CDC55 Protein phosphatase PP2A regulatory subunit B, Saccharomyces cerevisiae

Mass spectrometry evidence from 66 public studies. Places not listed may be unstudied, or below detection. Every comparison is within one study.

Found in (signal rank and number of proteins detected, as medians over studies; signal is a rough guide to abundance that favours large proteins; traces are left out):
cultured cells [no. 1400 of 3400 (60 studies, middle half 1200 to 1700)]
meiotic cells [no. 1400 of 2600 (1 study)]

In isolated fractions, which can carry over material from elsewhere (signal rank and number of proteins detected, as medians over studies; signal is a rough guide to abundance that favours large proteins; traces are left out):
cultured cells, chromatin [no. 850 of 4000 (1 study)]

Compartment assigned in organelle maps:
cytosol [yeast cells]

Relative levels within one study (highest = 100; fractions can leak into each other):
fractions of cultured cells: crude membranes 100, whole 67, carbonate-washed membranes 54, ER membranes, Rtn1 immunoisolation 42
fractions of cultured cells: 78,000 g pellet 100, cytosol 94, 24,000 g pellet 57, 12,000 g pellet 54, down to 3,000 g pellet 45

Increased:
nitrogen limitation (C/N 30) vs carbon limitation — Saccharomyces cerevisiae chemostat cultures at dilution rate 0.2 per hour — 2.1x (n=2)
nitrogen limitation (C/N 50) vs carbon limitation — Saccharomyces cerevisiae chemostat cultures at dilution rate 0.2 per hour — 3.4x (n=2)
nitrogen limitation (C/N 115) vs carbon limitation — Saccharomyces cerevisiae chemostat cultures at dilution rate 0.2 per hour — 4.4x (n=2)

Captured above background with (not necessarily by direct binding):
Prp43-TAP pull-down vs untagged control pull-down — TAP pull-downs from Saccharomyces cerevisiae BY4741 cells grown in YPD — 5.9x (n=4)
microcystin-LR beads (rapamycin-treated cells) vs empty beads — pull-downs from Saccharomyces cerevisiae cell lysates — 2.9x (n=3)
microcystin-LR beads (exponentially growing cells) vs empty beads — pull-downs from Saccharomyces cerevisiae cell lysates — 3.2x (n=3)
Tom6 wild-type trap-peptide pull-down vs cysteine-blocked control beads — pull-downs with peptide-coupled SulfoLink beads from cytosolic fractions of Saccharomyces cerevisiae grown on glycerol medium — 9.3x (n=3)
Tom6 Pfa trap-peptide pull-down vs cysteine-blocked control beads — pull-downs with peptide-coupled SulfoLink beads from cytosolic fractions of Saccharomyces cerevisiae grown on glycerol medium — 12x (n=3)

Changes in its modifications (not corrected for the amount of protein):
S124 phosphorylation (Q00362): 8 days of starvation vs exponential growth, both untreated — Saccharomyces cerevisiae cells grown in SD medium — quantified only in day 8 untreated (n=3)
S155 phosphorylation (Q00362): starvation vs exponential growth — Saccharomyces cerevisiae BY4741 cells — 5.3x higher (n=2)
S403 phosphorylation (Q00362): 8 days of starvation vs exponential growth, both untreated — Saccharomyces cerevisiae cells grown in SD medium — quantified only in day 8 untreated (n=3)